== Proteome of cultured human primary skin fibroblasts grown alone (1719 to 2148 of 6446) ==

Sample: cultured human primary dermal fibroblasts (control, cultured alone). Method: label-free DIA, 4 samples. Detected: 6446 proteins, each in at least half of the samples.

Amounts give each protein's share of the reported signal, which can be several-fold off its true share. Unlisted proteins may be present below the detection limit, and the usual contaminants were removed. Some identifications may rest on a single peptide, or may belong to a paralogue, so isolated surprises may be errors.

  CHD4, Chromodomain-helicase-DNA-binding protein 4 [87 ppm]
  FNDC3B, Fibronectin type III domain-containing protein 3B [87 ppm]
  NDUFA13, NADH dehydrogenase [ubiquinone] 1 alpha subcomplex subunit 13 [87 ppm]
  FKBP7, Peptidyl-prolyl cis-trans isomerase FKBP7 [87 ppm]
  CAMK2D, Calcium/calmodulin-dependent protein kinase type II subunit delta [87 ppm]
  CNOT1, CCR4-NOT transcription complex subunit 1 [87 ppm]
  COL11A1, Collagen alpha-1(XI) chain [87 ppm]
  PGM2, Phosphopentomutase [86 ppm]
  SNX4, Sorting nexin-4 [86 ppm]
  PIR, Pirin [86 ppm]
  PRRC2C, Protein PRRC2C [86 ppm]
  EIF3F, Eukaryotic translation initiation factor 3 subunit F [86 ppm]
  ATP5PB, ATP synthase peripheral stalk subunit b, mitochondrial [86 ppm]
  LUC7L3, Luc7-like protein 3 [86 ppm]
  CUL3, Cullin-3 [86 ppm]
  SLC39A14, Metal cation symporter ZIP14 [86 ppm]
  SCAMP3, Secretory carrier-associated membrane protein 3 [86 ppm]
  QKI, KH domain-containing RNA-binding protein QKI [86 ppm]
  TCOF1, Treacle protein [86 ppm]
  RFC5, Replication factor C subunit 5 [86 ppm]
  Q6ZSR9, Uncharacterized protein FLJ45252 [86 ppm]
  USP39, Ubiquitin carboxyl-terminal hydrolase 39 [86 ppm]
  NUB1, NEDD8 ultimate buster 1 [86 ppm]
  MOXD1, DBH-like monooxygenase protein 1 [86 ppm]
  CENPV, Centromere protein V [86 ppm]
  SART3, Spliceosome associated factor 3, U4/U6 recycling protein [86 ppm]
  HCCS, Holocytochrome c-type synthase [86 ppm]
  ZMPSTE24, CAAX prenyl protease 1 homolog [85 ppm]
  RPL22L1, Ribosomal protein eL22-like [85 ppm]
  AP3M1, AP-3 complex subunit mu-1 [85 ppm]
  PRKCA, Protein kinase C alpha type [85 ppm]
  SLC12A4, Solute carrier family 12 member 4 [85 ppm]
  LUC7L2, Putative RNA-binding protein Luc7-like 2 [85 ppm]
  HSP90AB4P, Putative heat shock protein HSP 90-beta 4 [85 ppm]
  XPOT, Exportin-T [85 ppm]
  GFPT2, Glutamine--fructose-6-phosphate aminotransferase [isomerizing] 2 [85 ppm]
  CEPT1, Choline/ethanolaminephosphotransferase 1 [85 ppm]
  PFAS, Phosphoribosylformylglycinamidine synthase [85 ppm]
  MYO18A, Unconventional myosin-XVIIIa [85 ppm]
  CASP1, Caspase-1 [85 ppm]
  TBC1D23, TBC1 domain family member 23 [85 ppm]
  SMC4, Structural maintenance of chromosomes protein 4 [85 ppm]
  B4GALT4, Beta-1,4-galactosyltransferase 4 [85 ppm]
  DHX30, ATP-dependent RNA helicase DHX30 [85 ppm]
  MOV10, Helicase MOV-10 [85 ppm]
  DDR2, Discoidin domain-containing receptor 2 [85 ppm]
  PLBD2, Putative phospholipase B-like 2 [85 ppm]
  ELOB, Elongin-B [84 ppm]
  TSPYL1, Testis-specific Y-encoded-like protein 1 [84 ppm]
  DRAP1, Dr1-associated corepressor [84 ppm]
  SPTLC1, Serine palmitoyltransferase 1 [84 ppm]
  HEBP1, Heme-binding protein 1 [84 ppm]
  UBQLN1, Ubiquilin-1 [84 ppm]
  ENPP1, Ectonucleotide pyrophosphatase/phosphodiesterase family member 1 [84 ppm]
  CERS2, Ceramide synthase 2 [84 ppm]
  PRKAA1, 5'-AMP-activated protein kinase catalytic subunit alpha-1 [84 ppm]
  PGP, Glycerol-3-phosphate phosphatase [84 ppm]
  PSPH, Phosphoserine phosphatase [84 ppm]
  WNT5A, Protein Wnt-5a [84 ppm]
  MT-ND2, NADH-ubiquinone oxidoreductase chain 2 [84 ppm]
  CAT, Catalase [84 ppm]
  LPP, Lipoma-preferred partner [84 ppm]
  STUB1, E3 ubiquitin-protein ligase CHIP [84 ppm]
  GGCX, Vitamin K-dependent gamma-carboxylase [83 ppm]
  GFUS, GDP-L-fucose synthase [83 ppm]
  MYG1, MYG1 exonuclease [83 ppm]
  COL18A1, Collagen alpha-1(XVIII) chain [83 ppm]
  ITM2B, Integral membrane protein 2B [83 ppm]
  EPHB4, Ephrin type-B receptor 4 [83 ppm]
  CALM1/CALM2/CALM3, Calmodulin-1 [83 ppm]
  PYCR1, Pyrroline-5-carboxylate reductase 1, mitochondrial [83 ppm]
  GMPPA, Mannose-1-phosphate guanylyltransferase regulatory subunit alpha [83 ppm]
  DNAJA3, DnaJ homolog subfamily A member 3, mitochondrial [83 ppm]
  PRPF31, U4/U6 small nuclear ribonucleoprotein Prp31 [83 ppm]
  LPCAT1, Lysophosphatidylcholine acyltransferase 1 [83 ppm]
  PLGRKT, Plasminogen receptor (KT) [83 ppm]
  MT-ND6, NADH-ubiquinone oxidoreductase chain 6 [83 ppm]
  FAM91A1, Protein FAM91A1 [83 ppm]
  S100A11, Protein S100-A11 [83 ppm]
  RBFOX2, RNA binding protein fox-1 homolog 2 [83 ppm]
  ACOT1, Acyl-coenzyme A thioesterase 1 [83 ppm]
  SMARCA5, SWI/SNF-related matrix-associated actin-dependent regulator of chromatin subfamily A member 5 [83 ppm]
  XRN1, 5'-3' exoribonuclease 1 [83 ppm]
  ERBIN, Erbin [83 ppm]
  HCFC1, Host cell factor 1 [82 ppm]
  RAB35, Ras-related protein Rab-35 [82 ppm]
  RETREG3, Reticulophagy regulator 3 [82 ppm]
  RPRD1B, Regulation of nuclear pre-mRNA domain-containing protein 1B [82 ppm]
  OSBP, Oxysterol-binding protein 1 [82 ppm]
  GALK1, Galactokinase [82 ppm]
  TRIM22, E3 ubiquitin-protein ligase TRIM22 [82 ppm]
  PLCB3, 1-phosphatidylinositol 4,5-bisphosphate phosphodiesterase beta-3 [82 ppm]
  TPR, Nucleoprotein TPR [82 ppm]
  CHD3, Chromodomain-helicase-DNA-binding protein 3 [82 ppm]
  PPP2R5D, Serine/threonine-protein phosphatase 2A 56 kDa regulatory subunit delta isoform [82 ppm]
  CPOX, Oxygen-dependent coproporphyrinogen-III oxidase, mitochondrial [82 ppm]
  PRRC1, Protein PRRC1 [82 ppm]
  OSBPL8, Oxysterol-binding protein-related protein 8 [82 ppm]
  TTYH3, Protein tweety homolog 3 [82 ppm]
  PPP1R9B, Neurabin-2 [82 ppm]
  DCUN1D1, DCN1-like protein 1 [82 ppm]
  EIF4A2, Eukaryotic initiation factor 4A-II [82 ppm]
  PGRMC1, Membrane-associated progesterone receptor component 1 [82 ppm]
  RBM4B, RNA-binding protein 4B [82 ppm]
  MOB4, MOB-like protein phocein [82 ppm]
  FLOT2, Flotillin-2 [82 ppm]
  OAS3, 2'-5'-oligoadenylate synthase 3 [82 ppm]
  GOLPH3, Golgi phosphoprotein 3 [82 ppm]
  KANK2, KN motif and ankyrin repeat domain-containing protein 2 [82 ppm]
  TXLNA, Alpha-taxilin [81 ppm]
  DDX23, Probable ATP-dependent RNA helicase DDX23 [81 ppm]
  PTGIS, Prostacyclin synthase [81 ppm]
  NEMF, Ribosome quality control complex subunit NEMF [81 ppm]
  NSFL1C, NSFL1 cofactor p47 [81 ppm]
  SLC7A5, Large neutral amino acids transporter small subunit 1 [81 ppm]
  IARS2, Isoleucine--tRNA ligase, mitochondrial [81 ppm]
  MCM6, DNA replication licensing factor MCM6 [81 ppm]
  CTBP2, C-terminal-binding protein 2 [81 ppm]
  ARL2, ADP-ribosylation factor-like protein 2 [81 ppm]
  DIAPH1, Protein diaphanous homolog 1 [81 ppm]
  PSPC1, Paraspeckle component 1 [81 ppm]
  ARFGEF1, Brefeldin A-inhibited guanine nucleotide-exchange protein 1 [80 ppm]
  FAHD1, Oxaloacetate tautomerase FAHD1, mitochondrial [80 ppm]
  POFUT2, GDP-fucose protein O-fucosyltransferase 2 [80 ppm]
  ASNS, Asparagine synthetase [glutamine-hydrolyzing] [80 ppm]
  NCKAP1, Nck-associated protein 1 [80 ppm]
  ZC3HAV1, Zinc finger CCCH-type antiviral protein 1 [80 ppm]
  MAPK3, Mitogen-activated protein kinase 3 [80 ppm]
  FAM98A, Protein FAM98A [80 ppm]
  CAMK2G, Calcium/calmodulin-dependent protein kinase type II subunit gamma [80 ppm]
  STK24, Serine/threonine-protein kinase 24 [80 ppm]
  WASHC5, WASH complex subunit 5 [80 ppm]
  UBA2, SUMO-activating enzyme subunit 2 [80 ppm]
  EXOC5, Exocyst complex component 5 [80 ppm]
  IFITM2, Interferon-induced transmembrane protein 2 [79 ppm, seen in 3 of 4]
  RRP12, RRP12-like protein [79 ppm]
  WDR12, Ribosome biogenesis protein WDR12 [79 ppm]
  LMAN2L, VIP36-like protein [79 ppm]
  STAM2, Signal transducing adapter molecule 2 [79 ppm]
  PYCR3, Pyrroline-5-carboxylate reductase 3 [79 ppm]
  ASCC3, Activating signal cointegrator 1 complex subunit 3 [79 ppm]
  PXK, PX domain-containing protein kinase-like protein [79 ppm]
  RASA1, Ras GTPase-activating protein 1 [79 ppm]
  SCARB1, Scavenger receptor class B member 1 [79 ppm]
  PLPBP, Pyridoxal phosphate homeostasis protein [79 ppm]
  GMPR2, GMP reductase 2 [79 ppm]
  GNG12, Guanine nucleotide-binding protein G(I)/G(S)/G(O) subunit gamma-12 [79 ppm]
  SUMF2, Inactive C-alpha-formylglycine-generating enzyme 2 [79 ppm]
  EIF3H, Eukaryotic translation initiation factor 3 subunit H [79 ppm]
  HNRNPLL, Heterogeneous nuclear ribonucleoprotein L-like [79 ppm]
  ARFGAP1, ADP-ribosylation factor GTPase-activating protein 1 [79 ppm]
  FEN1, Flap endonuclease 1 [79 ppm]
  IBTK, Inhibitor of Bruton tyrosine kinase [79 ppm]
  NAA50, N-alpha-acetyltransferase 50 [79 ppm]
  MRPL46, Large ribosomal subunit protein mL46 [78 ppm]
  ABCA13, ATP-binding cassette sub-family A member 13 [78 ppm]
  GPX1, Glutathione peroxidase 1 [78 ppm]
  BOP1, Ribosome biogenesis protein BOP1 [78 ppm]
  COPS7A, COP9 signalosome complex subunit 7a [78 ppm]
  ARL8B, ADP-ribosylation factor-like protein 8B [78 ppm]
  ADISSP, Adipose-secreted signaling protein [78 ppm]
  CCDC22, Coiled-coil domain-containing protein 22 [78 ppm]
  EMG1, Ribosomal RNA small subunit methyltransferase NEP1 [78 ppm]
  ELP3, Elongator complex protein 3 [78 ppm]
  ECH1, Delta(3,5)-Delta(2,4)-dienoyl-CoA isomerase, mitochondrial [78 ppm]
  NCAPH, Condensin complex subunit 2 [78 ppm]
  ZFPL1, Zinc finger protein-like 1 [78 ppm]
  PREB, Guanine nucleotide-exchange factor SEC12 [78 ppm]
  ZFR, Zinc finger RNA-binding protein [78 ppm]
  ASAH1, Acid ceramidase [78 ppm]
  WDFY1, WD repeat and FYVE domain-containing protein 1 [78 ppm]
  IFITM3, Interferon-induced transmembrane protein 3 [78 ppm]
  ALAD, Delta-aminolevulinic acid dehydratase [78 ppm]
  YKT6, Synaptobrevin homolog YKT6 [78 ppm]
  SYNE1, Nesprin-1 [78 ppm]
  ZC3H14, Zinc finger CCCH domain-containing protein 14 [78 ppm]
  ACOX1, Peroxisomal acyl-coenzyme A oxidase 1 [78 ppm]
  GMFB, Glia maturation factor beta [77 ppm]
  TFAM, Transcription factor A, mitochondrial [77 ppm]
  GTF3C3, General transcription factor 3C polypeptide 3 [77 ppm]
  DKC1, H/ACA ribonucleoprotein complex subunit DKC1 [77 ppm]
  RUFY1, RUN and FYVE domain-containing protein 1 [77 ppm]
  MYO1F, Unconventional myosin-If [77 ppm, seen in 3 of 4]
  ATP6V1C1, V-type proton ATPase subunit C 1 [77 ppm]
  NUP98, Nuclear pore complex protein Nup98-Nup96 [77 ppm]
  RIC8A, Chaperone Ric-8A [77 ppm]
  NCK1, SH2/SH3 adapter protein NCK1 [77 ppm]
  SRP19, Signal recognition particle 19 kDa protein [77 ppm]
  ZNF638, Zinc finger protein 638 [77 ppm]
  BPNT2, Golgi-resident adenosine 3',5'-bisphosphate 3'-phosphatase [77 ppm]
  GTPBP4, GTP-binding protein 4 [77 ppm]
  COMMD2, COMM domain-containing protein 2 [77 ppm]
  STK25, Serine/threonine-protein kinase 25 [77 ppm]
  CASP3, Caspase-3 [77 ppm]
  NOC2L, Nucleolar complex protein 2 homolog [76 ppm]
  SMARCC1, SWI/SNF complex subunit SMARCC1 [76 ppm]
  TOMM40, Mitochondrial import receptor subunit TOM40 homolog [76 ppm]
  GLB1, Beta-galactosidase [76 ppm]
  SPECC1L, Cytospin-A [76 ppm]
  ALDH1A2, Retinal dehydrogenase 2 [76 ppm, seen in 3 of 4]
  SMU1, WD40 repeat-containing protein SMU1 [76 ppm]
  KIRREL1, Kin of IRRE-like protein 1 [76 ppm]
  DDX18, ATP-dependent RNA helicase DDX18 [76 ppm]
  RAD23B, UV excision repair protein RAD23 homolog B [76 ppm]
  TFG, Protein TFG [76 ppm]
  UBR4, E3 ubiquitin-protein ligase UBR4 [76 ppm]
  BROX, BRO1 domain-containing protein BROX [76 ppm]
  PELP1, Proline-, glutamic acid- and leucine-rich protein 1 [76 ppm]
  DUSP11, RNA/RNP complex-1-interacting phosphatase [76 ppm]
  INF2, Inverted formin-2 [76 ppm]
  VPS4A, Vacuolar protein sorting-associated protein 4A [76 ppm]
  TNPO3, Transportin-3 [76 ppm]
  EPB41L3, Band 4.1-like protein 3 [76 ppm]
  EMP3, Epithelial membrane protein 3 [76 ppm]
  NDUFS5, NADH dehydrogenase [ubiquinone] iron-sulfur protein 5 [76 ppm]
  GLIPR2, Golgi-associated plant pathogenesis-related protein 1 [76 ppm]
  SETDB2, Histone-lysine N-methyltransferase SETDB2 [76 ppm]
  RECK, Reversion-inducing cysteine-rich protein with Kazal motifs [75 ppm]
  CHCHD2, Coiled-coil-helix-coiled-coil-helix domain-containing protein 2 [75 ppm]
  PSMD8, 26S proteasome non-ATPase regulatory subunit 8 [75 ppm]
  HSDL1, Inactive hydroxysteroid dehydrogenase-like protein 1 [75 ppm]
  PLPP3, Phospholipid phosphatase 3 [75 ppm]
  SLAIN2, SLAIN motif-containing protein 2 [75 ppm]
  BMS1, Ribosome biogenesis protein BMS1 homolog [75 ppm]
  IGFBP7, Insulin-like growth factor-binding protein 7 [75 ppm]
  RTCA, RNA 3'-terminal phosphate cyclase [75 ppm]
  AGTRAP, Type-1 angiotensin II receptor-associated protein [75 ppm]
  DNAJA2, DnaJ homolog subfamily A member 2 [75 ppm]
  MRPL13, Large ribosomal subunit protein uL13m [75 ppm]
  TMEM87A, Transmembrane protein 87A [74 ppm]
  EMC2, ER membrane protein complex subunit 2 [74 ppm]
  COPS3, COP9 signalosome complex subunit 3 [74 ppm]
  DDAH1, N(G),N(G)-dimethylarginine dimethylaminohydrolase 1 [74 ppm]
  DAB2, Disabled homolog 2 [74 ppm]
  ILVBL, 2-hydroxyacyl-CoA lyase 2 [74 ppm]
  STK11IP, Serine/threonine-protein kinase 11-interacting protein [74 ppm]
  IDH3B, Isocitrate dehydrogenase [NAD] subunit beta, mitochondrial [74 ppm]
  REEP5, Receptor expression-enhancing protein 5 [74 ppm]
  UBXN6, UBX domain-containing protein 6 [74 ppm]
  PPP2R5C, Serine/threonine-protein phosphatase 2A 56 kDa regulatory subunit gamma isoform [74 ppm]
  PIP4P2, Type 2 phosphatidylinositol 4,5-bisphosphate 4-phosphatase [74 ppm]
  RTF1, RNA polymerase-associated protein RTF1 homolog [74 ppm]
  MGAT2, Alpha-1,6-mannosyl-glycoprotein 2-beta-N-acetylglucosaminyltransferase [74 ppm]
  EWSR1, RNA-binding protein EWS [74 ppm]
  VPS18, Vacuolar protein sorting-associated protein 18 homolog [74 ppm]
  CTPS2, CTP synthase 2 [74 ppm]
  RRAS2, Ras-related protein R-Ras2 [74 ppm]
  PDXK, Pyridoxal kinase [74 ppm]
  ROCK1, Rho-associated protein kinase 1 [74 ppm]
  SHC1, SHC-transforming protein 1 [74 ppm]
  POLR2A, DNA-directed RNA polymerase II subunit RPB1 [74 ppm]
  ACIN1, Apoptotic chromatin condensation inducer in the nucleus [74 ppm]
  BRIX1, Ribosome biogenesis protein BRX1 homolog [74 ppm]
  UBE2I, SUMO-conjugating enzyme UBC9 [74 ppm]
  MRPL41, Large ribosomal subunit protein mL41 [74 ppm]
  CCBE1, Collagen and calcium-binding EGF domain-containing protein 1 [73 ppm]
  CHORDC1, Cysteine and histidine-rich domain-containing protein 1 [73 ppm]
  UBAP2L, Ubiquitin-associated protein 2-like [73 ppm]
  MRPL24, Large ribosomal subunit protein uL24m [73 ppm]
  CCDC124, Coiled-coil domain-containing protein 124 [73 ppm]
  DSEL, Dermatan-sulfate epimerase-like protein [73 ppm]
  MACF1, Microtubule-actin cross-linking factor 1, isoforms 1/2/3/4/5 [73 ppm]
  CDK5RAP3, CDK5 regulatory subunit-associated protein 3 [73 ppm]
  MRPS7, Small ribosomal subunit protein uS7m [73 ppm]
  NAT10, RNA cytidine acetyltransferase [73 ppm]
  SLC7A6, Y+L amino acid transporter 2 [73 ppm]
  TAMM41, Phosphatidate cytidylyltransferase, mitochondrial [73 ppm]
  AAK1, AP2-associated protein kinase 1 [73 ppm]
  RP2, Protein XRP2 [73 ppm]
  BLMH, Bleomycin hydrolase [73 ppm]
  FBXO7, F-box only protein 7 [73 ppm]
  IWS1, Protein IWS1 homolog [73 ppm]
  MAP2K3, Dual specificity mitogen-activated protein kinase kinase 3 [73 ppm]
  NUP214, Nuclear pore complex protein Nup214 [73 ppm]
  TM9SF1, Transmembrane 9 superfamily member 1 [73 ppm]
  LNPK, Endoplasmic reticulum junction formation protein lunapark [73 ppm]
  MPZL1, Myelin protein zero-like protein 1 [73 ppm]
  PNPT1, Polyribonucleotide nucleotidyltransferase 1, mitochondrial [73 ppm]
  RIN1, Ras and Rab interactor 1 [73 ppm]
  NUDCD1, NudC domain-containing protein 1 [73 ppm]
  DSE, Dermatan-sulfate epimerase [73 ppm]
  SMC3, Structural maintenance of chromosomes protein 3 [73 ppm]
  GPRC5A, Retinoic acid-induced protein 3 [73 ppm]
  C4A, Complement C4-A [72 ppm]
  PBXIP1, Pre-B-cell leukemia transcription factor-interacting protein 1 [72 ppm]
  TEAD1, Transcriptional enhancer factor TEF-1 [72 ppm]
  SEPTIN10, Septin-10 [72 ppm]
  ITPA, Inosine triphosphate pyrophosphatase [72 ppm]
  GOLIM4, Golgi integral membrane protein 4 [72 ppm]
  RAD50, DNA repair protein RAD50 [72 ppm]
  SLC25A12, Electrogenic aspartate/glutamate antiporter SLC25A12, mitochondrial [72 ppm]
  TMX4, Thioredoxin-related transmembrane protein 4 [72 ppm]
  RMDN3, Regulator of microtubule dynamics protein 3 [72 ppm]
  RPL36A, Large ribosomal subunit protein eL42 [72 ppm]
  AP1S1, AP-1 complex subunit sigma-1A [72 ppm]
  DHRS7B, Dehydrogenase/reductase SDR family member 7B [72 ppm]
  TRIM16, Tripartite motif-containing protein 16 [72 ppm]
  SLC25A20, Mitochondrial carnitine/acylcarnitine carrier protein [72 ppm]
  NECAP2, Adaptin ear-binding coat-associated protein 2 [72 ppm]
  PTTG1IP, Pituitary tumor-transforming gene 1 protein-interacting protein [72 ppm]
  AKT1, RAC-alpha serine/threonine-protein kinase [72 ppm]
  GOLGA4, Golgin subfamily A member 4 [71 ppm]
  SAFB2, Scaffold attachment factor B2 [71 ppm]
  PSIP1, PC4 and SFRS1-interacting protein [71 ppm]
  FNDC3A, Fibronectin type-III domain-containing protein 3A [71 ppm]
  TIPRL, TIP41-like protein [71 ppm]
  TOR4A, Torsin-4A [71 ppm]
  NDUFB4, NADH dehydrogenase [ubiquinone] 1 beta subcomplex subunit 4 [71 ppm]
  MRPS23, Small ribosomal subunit protein mS23 [71 ppm]
  SORBS3, Vinexin [71 ppm]
  AGAP3, Arf-GAP with GTPase, ANK repeat and PH domain-containing protein 3 [71 ppm]
  GABARAPL2, Gamma-aminobutyric acid receptor-associated protein-like 2 [71 ppm]
  NECTIN2, Nectin-2 [71 ppm]
  SAR1B, Small COPII coat GTPase SAR1B [71 ppm]
  SEC62, Translocation protein SEC62 [71 ppm]
  SH3PXD2B, SH3 and PX domain-containing protein 2B [71 ppm]
  ANP32E, Acidic leucine-rich nuclear phosphoprotein 32 family member E [71 ppm]
  TAX1BP3, Tax1-binding protein 3 [71 ppm]
  FAM50A, Protein FAM50A [71 ppm]
  XRN2, 5'-3' exoribonuclease 2 [71 ppm]
  CLDN11, Claudin-11 [71 ppm]
  PCYT2, Ethanolamine-phosphate cytidylyltransferase [71 ppm]
  WASHC4, WASH complex subunit 4 [71 ppm]
  UNC45A, Protein unc-45 homolog A [71 ppm]
  DNAJA4, DnaJ homolog subfamily A member 4 [70 ppm]
  PPID, Peptidyl-prolyl cis-trans isomerase D [70 ppm]
  CUL2, Cullin-2 [70 ppm]
  PDE12, 2',5'-phosphodiesterase 12 [70 ppm]
  ATP1B1, Sodium/potassium-transporting ATPase subunit beta-1 [70 ppm]
  EPS8, Epidermal growth factor receptor kinase substrate 8 [70 ppm]
  CD2AP, CD2-associated protein [70 ppm]
  ABCB6, ATP-binding cassette sub-family B member 6 [70 ppm]
  EXOC2, Exocyst complex component 2 [70 ppm]
  AGPAT1, 1-acyl-sn-glycerol-3-phosphate acyltransferase alpha [70 ppm]
  FAM120B, Constitutive coactivator of peroxisome proliferator-activated receptor gamma [70 ppm]
  NKAP, NF-kappa-B-activating protein [70 ppm]
  MAP4K4, Mitogen-activated protein kinase kinase kinase kinase 4 [70 ppm]
  PSMF1, Proteasome inhibitor PI31 subunit [70 ppm]
  DNAJC8, DnaJ homolog subfamily C member 8 [70 ppm]
  COL16A1, Collagen alpha-1(XVI) chain [70 ppm]
  PEPD, Xaa-Pro dipeptidase [70 ppm]
  SECTM1, Secreted and transmembrane protein 1 [69 ppm]
  CTSZ, Cathepsin Z [69 ppm]
  DPP9, Dipeptidyl peptidase 9 [69 ppm]
  LATS2, Serine/threonine-protein kinase LATS2 [69 ppm]
  UBLCP1, Ubiquitin-like domain-containing CTD phosphatase 1 [69 ppm]
  SLC25A22, Mitochondrial glutamate carrier 1 [69 ppm]
  GABARAP, Gamma-aminobutyric acid receptor-associated protein [69 ppm]
  CALCOCO1, Calcium-binding and coiled-coil domain-containing protein 1 [69 ppm]
  DYNLL1, Dynein light chain 1, cytoplasmic [69 ppm]
  LRRC40, Leucine-rich repeat-containing protein 40 [69 ppm]
  TMSB4X, Thymosin beta-4 [69 ppm]
  BTF3, Transcription factor BTF3 [69 ppm]
  DAP3, Small ribosomal subunit protein mS29 [69 ppm]
  OBSCN, Obscurin [69 ppm, seen in 3 of 4]
  NUP188, Nucleoporin NUP188 [69 ppm]
  EPPK1, Epiplakin [69 ppm]
  SF3A2, Splicing factor 3A subunit 2 [69 ppm]
  NLRC3, NLR family CARD domain-containing protein 3 [69 ppm]
  GFM1, Elongation factor G, mitochondrial [69 ppm]
  MEAK7, MTOR-associated protein MEAK7 [69 ppm]
  SEC14L2, SEC14-like protein 2 [69 ppm]
  MRPS16, Small ribosomal subunit protein bS16m [69 ppm]
  WFS1, Wolframin [69 ppm]
  RARS2, Probable arginine--tRNA ligase, mitochondrial [69 ppm]
  VPS16, Vacuolar protein sorting-associated protein 16 homolog [69 ppm]
  DTX3L, E3 ubiquitin-protein ligase DTX3L [69 ppm]
  ATP2C1, Calcium-transporting ATPase type 2C member 1 [69 ppm]
  PUM3, Pumilio homolog 3 [68 ppm]
  ANKFY1, Rabankyrin-5 [68 ppm]
  EML4, Echinoderm microtubule-associated protein-like 4 [68 ppm]
  H3C15, Histone H3.2 [68 ppm]
  PTGES, Prostaglandin E synthase [68 ppm]
  PTBP2, Polypyrimidine tract-binding protein 2 [68 ppm]
  IDE, Insulin-degrading enzyme [68 ppm]
  TPP1, Tripeptidyl-peptidase 1 [68 ppm]
  PARP9, Protein mono-ADP-ribosyltransferase PARP9 [68 ppm]
  DNAJB1, DnaJ homolog subfamily B member 1 [68 ppm]
  NME7, Nucleoside diphosphate kinase homolog 7 [68 ppm]
  NPLOC4, Nuclear protein localization protein 4 homolog [68 ppm]
  TRIM3, Tripartite motif-containing protein 3 [68 ppm]
  MRPL22, Large ribosomal subunit protein uL22m [68 ppm]
  STAT6, Signal transducer and activator of transcription 6 [68 ppm]
  FBLN1, Fibulin-1 [68 ppm]
  FTSJ3, pre-rRNA 2'-O-ribose RNA methyltransferase FTSJ3 [68 ppm]
  CC2D1B, Coiled-coil and C2 domain-containing protein 1B [68 ppm]
  LIPA, Lysosomal acid lipase/cholesteryl ester hydrolase [68 ppm]
  PGAM5, Serine/threonine-protein phosphatase PGAM5, mitochondrial [68 ppm]
  THAP11, THAP domain-containing protein 11 [67 ppm]
  ADRM1, Proteasomal ubiquitin receptor ADRM1 [67 ppm]
  HMOX2, Heme oxygenase 2 [67 ppm]
  POGLUT3, Protein O-glucosyltransferase 3 [67 ppm]
  ECI2, Enoyl-CoA delta isomerase 2 [67 ppm]
  MTOR, Serine/threonine-protein kinase mTOR [67 ppm]
  PTDSS1, Phosphatidylserine synthase 1 [67 ppm]
  ATP5PD, ATP synthase peripheral stalk subunit d, mitochondrial [67 ppm]
  ABCF3, ATP-binding cassette sub-family F member 3 [67 ppm]
  EFHD2, EF-hand domain-containing protein D2 [67 ppm]
  ABCC1, Multidrug resistance-associated protein 1 [67 ppm]
  RAF1, RAF proto-oncogene serine/threonine-protein kinase [67 ppm]
  PRRX2, Paired mesoderm homeobox protein 2 [67 ppm]
  ABHD16A, Phosphatidylserine lipase ABHD16A [67 ppm]
  PRKAG1, 5'-AMP-activated protein kinase subunit gamma-1 [67 ppm]
  CPPED1, Serine/threonine-protein phosphatase CPPED1 [67 ppm]
  CSNK2A2, Casein kinase II subunit alpha' [67 ppm]
  GRHPR, Glyoxylate reductase/hydroxypyruvate reductase [67 ppm]
  VAMP5, Vesicle-associated membrane protein 5 [67 ppm]
  HMGA2, High mobility group protein HMGI-C [67 ppm]
  DCN, Decorin [67 ppm]
  PNN, Pinin [67 ppm]
  FIP1L1, Pre-mRNA 3'-end-processing factor FIP1 [67 ppm]
  DDT, D-dopachrome decarboxylase [67 ppm]
  YES1, Tyrosine-protein kinase Yes [67 ppm]
  NIFK, MKI67 FHA domain-interacting nucleolar phosphoprotein [67 ppm]
  NCOA4, Nuclear receptor coactivator 4 [67 ppm]
  NHLRC2, NHL repeat-containing protein 2 [66 ppm]
  TCEAL9, Transcription elongation factor A protein-like 9 [66 ppm]
  PSMD14, 26S proteasome non-ATPase regulatory subunit 14 [66 ppm]
  EIF1AX, Eukaryotic translation initiation factor 1A, X-chromosomal [66 ppm]
  CIAO1, Probable cytosolic iron-sulfur protein assembly protein CIAO1 [66 ppm]
  CSRP2, Cysteine and glycine-rich protein 2 [66 ppm]
  PSMB9, Proteasome subunit beta type-9 [66 ppm]
  RBM12, RNA-binding protein 12 [66 ppm]
  CDKN2AIP, CDKN2A-interacting protein [66 ppm]
  PURA, Transcriptional activator protein Pur-alpha [66 ppm]
  UBXN1, UBX domain-containing protein 1 [66 ppm]
  STAT3, Signal transducer and activator of transcription 3 [66 ppm]
  CPT2, Carnitine O-palmitoyltransferase 2, mitochondrial [66 ppm]
  RPF2, Ribosome production factor 2 homolog [66 ppm]
  METAP1, Methionine aminopeptidase 1 [66 ppm]